Title: Protein content of human stage II–III primary colorectal tumour biopsies (rows 1–254 of 6119)

Fresh biopsies were taken from primary colorectal tumours removed at surgery from patients with stage II or III disease, then snap-frozen, lysed whole and digested for label-free data-independent acquisition proteomics. By histology, cancer cells made up 40–90% of each biopsy. The rest is stroma, immune cells and blood, so the proteome mixes epithelial tumour cells with their surrounding tissue.

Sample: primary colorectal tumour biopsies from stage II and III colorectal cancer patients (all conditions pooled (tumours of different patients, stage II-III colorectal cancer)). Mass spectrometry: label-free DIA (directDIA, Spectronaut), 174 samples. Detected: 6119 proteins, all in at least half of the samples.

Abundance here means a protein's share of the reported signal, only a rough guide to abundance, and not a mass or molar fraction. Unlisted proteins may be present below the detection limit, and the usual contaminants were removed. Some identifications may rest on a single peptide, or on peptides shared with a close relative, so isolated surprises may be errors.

1. ACTB (Actin, cytoplasmic 1) [P60709]  1.2%
2. HBA1 (Hemoglobin subunit alpha) [P69905]  1.2%
3. HBB (Hemoglobin subunit beta) [P68871]  0.86%
4. HSP90AB1 (Heat shock protein HSP 90-beta) [P08238]  0.59%
5. ALB (Albumin) [P02768]  0.57%
6. H1-3 (Histone H1.3) [P16402]  0.57%
7. KRT19 (Keratin, type I cytoskeletal 19) [P08727]  0.56%
8. TUBA1B (Tubulin alpha-1B chain) [P68363]  0.52%
9. VIM (Vimentin) [P08670]  0.47%
10. GAPDH (Glyceraldehyde-3-phosphate dehydrogenase) [P04406]  0.45%
11. HSP90B1 (Endoplasmin) [P14625]  0.39%
12. MIF (Macrophage migration inhibitory factor) [P14174]  0.38%
13. ATP5F1B (ATP synthase F(1) complex subunit beta, mitochondrial) [P06576]  0.35%
14. KRT18 (Keratin, type I cytoskeletal 18) [P05783]  0.33%
15. YWHAB (14-3-3 protein beta/alpha) [P31946]  0.33%
16. TRAP1 (Heat shock protein 75 kDa, mitochondrial) [Q12931]  0.31%
17. PDIA3 (Protein disulfide-isomerase A3) [P30101]  0.3%
18. H4C1 (Histone H4) [P62805]  0.3%
19. PKM (Pyruvate kinase PKM) [P14618]  0.3%
20. PFN1 (Profilin-1) [P07737]  0.29%
21. ALDOA (Fructose-bisphosphate aldolase A) [P04075]  0.29%
22. RPS27A (Ubiquitin-ribosomal protein eS31 fusion protein) [P62979]  0.27%
23. KRT8 (Keratin, type II cytoskeletal 8) [P05787]  0.25%
24. HNRNPK (Heterogeneous nuclear ribonucleoprotein K) [P61978]  0.25%
25. S100A9 (Protein S100-A9) [P06702]  0.24%
26. IGHG2 (Immunoglobulin heavy constant gamma 2) [P01859]  0.24%
27. LDHA (L-lactate dehydrogenase A chain) [P00338]  0.23%
28. ANXA5 (Annexin A5) [P08758]  0.23%
29. ATP5F1A (ATP synthase F(1) complex subunit alpha, mitochondrial) [P25705]  0.22%
30. EEF1G (Elongation factor 1-gamma) [P26641]  0.22%
31. TUBB4B (Tubulin beta-4B chain) [P68371]  0.21%
32. H1-5 (Histone H1.5) [P16401]  0.21%
33. CALM1/CALM2/CALM3 (Calmodulin-1) [P0DP23]  0.21%
34. HNRNPA2B1 (Heterogeneous nuclear ribonucleoproteins A2/B1) [P22626]  0.2%
35. NCL (Nucleolin) [P19338]  0.19%
36. RDX (Radixin) [P35241]  0.19%
37. APOA1 (Apolipoprotein A-I) [P02647]  0.19%
38. HSP90AA1 (Heat shock protein HSP 90-alpha) [P07900]  0.18%
39. CFL1 (Cofilin-1) [P23528]  0.18%
40. TPM2 (Tropomyosin beta chain) [P07951]  0.18%
41. TMSB4X (Thymosin beta-4) [P62328]  0.18%, found in 173 of 174
42. HBD (Hemoglobin subunit delta) [P02042]  0.18%
43. TPM1 (Tropomyosin alpha-1 chain) [P09493]  0.17%
44. RPS6 (Small ribosomal subunit protein eS6) [P62753]  0.17%
45. TPM3 (Tropomyosin alpha-3 chain) [P06753]  0.17%
46. MDH2 (Malate dehydrogenase, mitochondrial) [P40926]  0.17%
47. H1-2 (Histone H1.2) [P16403]  0.17%, found in 171 of 174
48. HSPD1 (60 kDa heat shock protein, mitochondrial) [P10809]  0.16%
49. LCP1 (Plastin-2) [P13796]  0.16%
50. RPL6 (Large ribosomal subunit protein eL6) [Q02878]  0.16%
51. H1-4 (Histone H1.4) [P10412]  0.16%, found in 171 of 174
52. BRPF1 (Peregrin) [P55201]  0.15%, found in 149 of 174
53. PDIA6 (Protein disulfide-isomerase A6) [Q15084]  0.15%
54. HSPA6 (Heat shock 70 kDa protein 6) [P17066]  0.15%
55. ENO3 (Beta-enolase) [P13929]  0.15%
56. RPS25 (Small ribosomal subunit protein eS25) [P62851]  0.15%, found in 173 of 174
57. RPS3 (Small ribosomal subunit protein uS3) [P23396]  0.15%
58. HSPA2 (Heat shock-related 70 kDa protein 2) [P54652]  0.15%, found in 173 of 174
59. DNAJB6 (DnaJ homolog subfamily B member 6) [O75190]  0.15%, found in 137 of 174
60. PDCL3 (Phosducin-like protein 3) [Q9H2J4]  0.15%, found in 173 of 174
61. FABP1 (Fatty acid-binding protein, liver) [P07148]  0.14%
62. RPS9 (Small ribosomal subunit protein uS4) [P46781]  0.14%
63. COL6A2 (Collagen alpha-2(VI) chain) [P12110]  0.14%
64. ATP1A1 (Sodium/potassium-transporting ATPase subunit alpha-1) [P05023]  0.14%
65. SOBP (Sine oculis-binding protein homolog) [A7XYQ1]  0.14%, found in 165 of 174
66. HSP90AB2P (Putative heat shock protein HSP 90-beta 2) [Q58FF8]  0.14%
67. HSPA8 (Heat shock cognate 71 kDa protein) [P11142]  0.14%
68. RPL22 (Large ribosomal subunit protein eL22) [P35268]  0.14%
69. SELENBP1 (Methanethiol oxidase) [Q13228]  0.14%
70. PRDX1 (Peroxiredoxin-1) [Q06830]  0.13%
71. PRDX5 (Peroxiredoxin-5, mitochondrial) [P30044]  0.13%
72. RPL13A (Large ribosomal subunit protein uL13) [P40429]  0.13%
73. RPL14 (Large ribosomal subunit protein eL14) [P50914]  0.13%
74. RPS8 (Small ribosomal subunit protein eS8) [P62241]  0.13%
75. EEF2 (Elongation factor 2) [P13639]  0.13%
76. PRDX6 (Peroxiredoxin-6) [P30041]  0.13%
77. YWHAZ (14-3-3 protein zeta/delta) [P63104]  0.13%
78. TUBB2A (Tubulin beta-2A chain) [Q13885]  0.13%
79. FLNA (Filamin-A) [P21333]  0.13%
80. PPIA (Peptidyl-prolyl cis-trans isomerase A) [P62937]  0.13%
81. HSPA9 (Stress-70 protein, mitochondrial) [P38646]  0.13%
82. POTEI (POTE ankyrin domain family member I) [P0CG38]  0.13%
83. CYP2W1 (Cytochrome P450 2W1) [Q8TAV3]  0.13%, found in 161 of 174
84. RPL7A (Large ribosomal subunit protein eL8) [P62424]  0.13%
85. TPI1 (Triosephosphate isomerase) [P60174]  0.12%
86. IGKC (Immunoglobulin kappa constant) [P01834]  0.12%
87. RAN (GTP-binding nuclear protein Ran) [P62826]  0.12%
88. RAB6B (Ras-related protein Rab-6B) [Q9NRW1]  0.12%, found in 173 of 174
89. RPL18 (Large ribosomal subunit protein eL18) [Q07020]  0.12%
90. HUS1 (Checkpoint protein HUS1) [O60921]  0.12%, found in 166 of 174
91. TUBB (Tubulin beta chain) [P07437]  0.12%
92. TALDO1 (Transaldolase) [P37837]  0.12%
93. CAP1 (Adenylyl cyclase-associated protein 1) [Q01518]  0.12%
94. COL6A3 (Collagen alpha-3(VI) chain) [P12111]  0.12%
95. C3 (Complement C3) [P01024]  0.11%
96. RPL13 (Large ribosomal subunit protein eL13) [P26373]  0.11%
97. CCT6B (T-complex protein 1 subunit zeta-2) [Q92526]  0.11%, found in 173 of 174
98. S100A8 (Protein S100-A8) [P05109]  0.11%
99. ANXA2 (Annexin A2) [P07355]  0.11%
100. GSTO1 (Glutathione S-transferase omega-1) [P78417]  0.11%
101. RPS16 (Small ribosomal subunit protein uS9) [P62249]  0.11%
102. C1RL (Complement C1r subcomponent-like protein) [Q9NZP8]  0.11%, found in 126 of 174
103. TXNDC5 (Thioredoxin domain-containing protein 5) [Q8NBS9]  0.11%
104. SLC12A2 (Solute carrier family 12 member 2) [P55011]  0.11%
105. HNRNPU (Heterogeneous nuclear ribonucleoprotein U) [Q00839]  0.11%
106. RAB7A (Ras-related protein Rab-7a) [P51149]  0.11%
107. PHB2 (Prohibitin-2) [Q99623]  0.11%
108. AHNAK (Neuroblast differentiation-associated protein AHNAK) [Q09666]  0.11%
109. CALR (Calreticulin) [P27797]  0.11%
110. RPL12 (Large ribosomal subunit protein uL11) [P30050]  0.11%
111. VDAC2 (Non-selective voltage-gated ion channel VDAC2) [P45880]  0.11%
112. EEF1A1 (Elongation factor 1-alpha 1) [P68104]  0.11%
113. EIF4A1 (Eukaryotic initiation factor 4A-I) [P60842]  0.11%
114. ACTBL2 (Beta-actin-like protein 2) [Q562R1]  0.1%
115. SCRIB (Protein scribble homolog) [Q14160]  0.1%, found in 173 of 174
116. SUB1 (Activated RNA polymerase II transcriptional coactivator p15) [P53999]  0.1%
117. RPL38 (Large ribosomal subunit protein eL38) [P63173]  0.1%
118. MYL6 (Myosin light polypeptide 6) [P60660]  0.1%
119. TMSB10 (Thymosin beta-10) [P63313]  0.1%
120. CLIC1 (Chloride intracellular channel protein 1) [O00299]  0.1%
121. ARPC4 (Actin-related protein 2/3 complex subunit 4) [P59998]  0.1%, found in 172 of 174
122. ENO1 (Alpha-enolase) [P06733]  0.1%
123. CEACAM5 (Cell adhesion molecule CEACAM5) [P06731]  0.1%
124. ARF4 (ADP-ribosylation factor 4) [P18085]  0.1%
125. S100A10 (Protein S100-A10) [P60903]  0.1%
126. IGHA1 (Immunoglobulin heavy constant alpha 1) [P01876]  0.1%
127. SRSF3 (Serine/arginine-rich splicing factor 3) [P84103]  0.099%, found in 172 of 174
128. BGN (Biglycan) [P21810]  0.099%
129. RPS7 (Small ribosomal subunit protein eS7) [P62081]  0.099%
130. LMNA (Prelamin-A/C) [P02545]  0.098%
131. AGR2 (Anterior gradient protein 2 homolog) [O95994]  0.097%
132. H2BC14 (Histone H2B type 1-M) [Q99879]  0.096%
133. RWDD1 (RWD domain-containing protein 1) [Q9H446]  0.096%, found in 166 of 174
134. RPL7 (Large ribosomal subunit protein uL30) [P18124]  0.095%
135. HNRNPD (Heterogeneous nuclear ribonucleoprotein D0) [Q14103]  0.094%
136. CS (Citrate synthase, mitochondrial) [O75390]  0.093%
137. HNRNPC (Heterogeneous nuclear ribonucleoproteins C1/C2) [P07910]  0.093%
138. ERP29 (Endoplasmic reticulum resident protein 29) [P30040]  0.093%
139. PGD (6-phosphogluconate dehydrogenase, decarboxylating) [P52209]  0.093%
140. ALDH2 (Aldehyde dehydrogenase, mitochondrial) [P05091]  0.093%
141. TACC2 (Transforming acidic coiled-coil-containing protein 2) [O95359]  0.092%, found in 165 of 174
142. MYH14 (Myosin-14) [Q7Z406]  0.092%
143. ANXA6 (Annexin A6) [P08133]  0.092%
144. IGKV3-7/IGKV3D-7/IGKV3-15 (Probable non-functional immunoglobulin kappa variable 3-7) [A0A075B6H7]  0.092%, found in 156 of 174
145. HADHB (Trifunctional enzyme subunit beta, mitochondrial) [P55084]  0.091%
146. P4HB (Protein disulfide-isomerase) [P07237]  0.09%
147. FN1 (Fibronectin) [P02751]  0.089%
148. ATP1B1 (Sodium/potassium-transporting ATPase subunit beta-1) [P05026]  0.088%
149. COL6A1 (Collagen alpha-1(VI) chain) [P12109]  0.088%
150. VDAC1 (Non-selective voltage-gated ion channel VDAC1) [P21796]  0.088%
151. RPS10 (Small ribosomal subunit protein eS10) [P46783]  0.087%
152. GPI (Glucose-6-phosphate isomerase) [P06744]  0.087%
153. SLC25A6 (ADP/ATP translocase 3) [P12236]  0.086%
154. S100P (Protein S100-P) [P25815]  0.084%, found in 173 of 174
155. RPL8 (Large ribosomal subunit protein uL2) [P62917]  0.084%
156. SRSF1 (Serine/arginine-rich splicing factor 1) [Q07955]  0.084%, found in 172 of 174
157. FGB (Fibrinogen beta chain) [P02675]  0.084%
158. LRRC59 (Leucine-rich repeat-containing protein 59) [Q96AG4]  0.083%
159. COX5B (Cytochrome c oxidase subunit 5B, mitochondrial) [P10606]  0.083%
160. MVP (Major vault protein) [Q14764]  0.083%
161. SOD1 (Superoxide dismutase [Cu-Zn]) [P00441]  0.083%
162. PCBP2 (Poly(rC)-binding protein 2) [Q15366]  0.083%
163. IGHG1 (Immunoglobulin heavy constant gamma 1) [P01857]  0.083%
164. HSPA1L (Heat shock 70 kDa protein 1-like) [P34931]  0.082%
165. RPS18 (Small ribosomal subunit protein uS13) [P62269]  0.082%
166. PA2G4 (Proliferation-associated protein 2G4) [Q9UQ80]  0.081%
167. ARF1 (ADP-ribosylation factor 1) [P84077]  0.081%
168. SERPINB1 (Leukocyte elastase inhibitor) [P30740]  0.081%
169. PDIA4 (Protein disulfide-isomerase A4) [P13667]  0.081%
170. PAFAH1B2 (Platelet-activating factor acetylhydrolase IB subunit alpha2) [P68402]  0.081%
171. HLA-H (Putative HLA class I histocompatibility antigen, alpha chain H) [P01893]  0.08%, found in 172 of 174
172. PLPP1 (Phospholipid phosphatase 1) [O14494]  0.08%, found in 129 of 174
173. GDI2 (Rab GDP dissociation inhibitor beta) [P50395]  0.079%
174. YBX1 (Y-box-binding protein 1) [P67809]  0.079%
175. RAP1B (Ras-related protein Rap-1b) [P61224]  0.079%
176. RAB33A (Ras-related protein Rab-33A) [Q14088]  0.079%, found in 151 of 174
177. CLTC (Clathrin heavy chain 1) [Q00610]  0.078%
178. PSME1 (Proteasome activator complex subunit 1) [Q06323]  0.078%
179. TF (Serotransferrin) [P02787]  0.078%
180. FGG (Fibrinogen gamma chain) [P02679]  0.078%
181. HP (Haptoglobin) [P00738]  0.078%
182. TAGLN (Transgelin) [Q01995]  0.077%
183. FGA (Fibrinogen alpha chain) [P02671]  0.076%
184. ATP5MG (ATP synthase F(0) complex subunit g, mitochondrial) [O75964]  0.076%
185. COL4A2 (Collagen alpha-2(IV) chain) [P08572]  0.076%
186. NONO (Non-POU domain-containing octamer-binding protein) [Q15233]  0.076%
187. DHX9 (ATP-dependent RNA helicase A) [Q08211]  0.075%
188. RPL26 (Large ribosomal subunit protein uL24) [P61254]  0.075%, found in 173 of 174
189. DDX39B (Spliceosome RNA helicase DDX39B) [Q13838]  0.075%
190. RPLP0 (Large ribosomal subunit protein uL10) [P05388]  0.074%
191. YWHAG (14-3-3 protein gamma) [P61981]  0.074%
192. KRT20 (Keratin, type I cytoskeletal 20) [P35900]  0.074%
193. SERPINB8 (Serpin B8) [P50452]  0.074%
194. PRTN3 (Myeloblastin) [P24158]  0.074%, found in 169 of 174
195. ANXA3 (Annexin A3) [P12429]  0.073%
196. HMGB1 (High mobility group protein B1) [P09429]  0.073%
197. SLC25A5 (ADP/ATP translocase 2) [P05141]  0.073%
198. SRSF7 (Serine/arginine-rich splicing factor 7) [Q16629]  0.073%, found in 173 of 174
199. RPL11 (Large ribosomal subunit protein uL5) [P62913]  0.073%
200. FGGY (FGGY carbohydrate kinase domain-containing protein) [Q96C11]  0.073%, found in 127 of 174
201. CTSG (Cathepsin G) [P08311]  0.073%, found in 173 of 174
202. DNAJA4 (DnaJ homolog subfamily A member 4) [Q8WW22]  0.073%, found in 154 of 174
203. CDH17 (Cadherin-17) [Q12864]  0.072%
204. RAB17 (Ras-related protein Rab-17) [Q9H0T7]  0.072%, found in 170 of 174
205. PRG2 (Bone marrow proteoglycan) [P13727]  0.072%, found in 172 of 174
206. SUMO3 (Small ubiquitin-related modifier 3) [P55854]  0.072%, found in 163 of 174
207. PRDX3 (Thioredoxin-dependent peroxide reductase, mitochondrial) [P30048]  0.072%
208. SPTAN1 (Spectrin alpha chain, non-erythrocytic 1) [Q13813]  0.072%
209. MDH1 (Malate dehydrogenase, cytoplasmic) [P40925]  0.071%
210. MLEC (Malectin) [Q14165]  0.071%
211. ADCY3 (Adenylate cyclase type 3) [O60266]  0.071%, found in 139 of 174
212. ORC5 (Origin recognition complex subunit 5) [O43913]  0.07%, found in 170 of 174
213. XYLB (Xylulose kinase) [O75191]  0.07%, found in 154 of 174
214. UBE3B (Ubiquitin-protein ligase E3B) [Q7Z3V4]  0.07%, found in 161 of 174
215. YWHAQ (14-3-3 protein theta) [P27348]  0.069%
216. ATP5MF (ATP synthase F(0) complex subunit f, mitochondrial) [P56134]  0.069%
217. GDI1 (Rab GDP dissociation inhibitor alpha) [P31150]  0.069%
218. HADH (Hydroxyacyl-coenzyme A dehydrogenase, mitochondrial) [Q16836]  0.069%
219. LTF (Lactotransferrin) [P02788]  0.069%
220. H2AC4 (Histone H2A type 1-B/E) [P04908]  0.069%
221. COL1A1 (Collagen alpha-1(I) chain) [P02452]  0.068%
222. PPA1 (Inorganic pyrophosphatase) [Q15181]  0.068%
223. RPL9 (Large ribosomal subunit protein uL6) [P32969]  0.068%
224. RPS19 (Small ribosomal subunit protein eS19) [P39019]  0.068%
225. CTSD (Cathepsin D) [P07339]  0.068%
226. CCT3 (T-complex protein 1 subunit gamma) [P49368]  0.068%
227. SF3B3 (Splicing factor 3B subunit 3) [Q15393]  0.068%
228. CKB (Creatine kinase B-type) [P12277]  0.067%, found in 173 of 174
229. HSD17B4 (Peroxisomal multifunctional enzyme type 2) [P51659]  0.067%
230. CCT4 (T-complex protein 1 subunit delta) [P50991]  0.067%
231. CLTCL1 (Clathrin heavy chain 2) [P53675]  0.067%
232. H3-7 (Histone H3-7) [Q5TEC6]  0.066%
233. TCP1 (T-complex protein 1 subunit alpha) [P17987]  0.066%
234. DHRS9 (Dehydrogenase/reductase SDR family member 9) [Q9BPW9]  0.066%, found in 159 of 174
235. NAMPT (Nicotinamide phosphoribosyltransferase) [P43490]  0.066%
236. PGK1 (Phosphoglycerate kinase 1) [P00558]  0.065%
237. CANX (Calnexin) [P27824]  0.065%
238. TKT (Transketolase) [P29401]  0.065%
239. GOT2 (Aspartate aminotransferase, mitochondrial) [P00505]  0.064%
240. PYGB (Glycogen phosphorylase, brain form) [P11216]  0.064%
241. RBMX (RNA-binding motif protein, X chromosome) [P38159]  0.064%
242. NACA (Nascent polypeptide-associated complex subunit alpha, muscle-specific form) [E9PAV3]  0.064%
243. TPM4 (Tropomyosin alpha-4 chain) [P67936]  0.064%
244. MYH9 (Myosin-9) [P35579]  0.064%
245. CALD1 (Caldesmon) [Q05682]  0.063%
246. ST13 (Hsc70-interacting protein) [P50502]  0.063%
247. EEF1D (Elongation factor 1-delta) [P29692]  0.063%
248. RPS12 (Small ribosomal subunit protein eS12) [P25398]  0.063%
249. RPS13 (Small ribosomal subunit protein uS15) [P62277]  0.063%
250. RPS14 (Small ribosomal subunit protein uS11) [P62263]  0.062%
251. MRPL42 (Large ribosomal subunit protein mL42) [Q9Y6G3]  0.062%, found in 145 of 174
252. ALDH1B1 (Aldehyde dehydrogenase X, mitochondrial) [P30837]  0.062%
253. PCBP1 (Poly(rC)-binding protein 1) [Q15365]  0.062%
254. POTEE (POTE ankyrin domain family member E) [Q6S8J3]  0.062%, found in 173 of 174

Cytoskeletal and glycolytic housekeeping proteins such as actin, tubulin, GAPDH, pyruvate kinase and aldolase rank near the top. They sit alongside the simple-epithelial keratins 8, 18 and 19 typical of colorectal carcinoma cells, and vimentin from stromal and immune cells. Haemoglobin chains, albumin and apolipoprotein A-I are among the most abundant entries, reflecting blood and plasma trapped in the resected tissue, while S100A9 and immunoglobulin gamma point to infiltrating myeloid and plasma cells. Some patients contributed more than one biopsy, so the replicates are not all from separate individuals.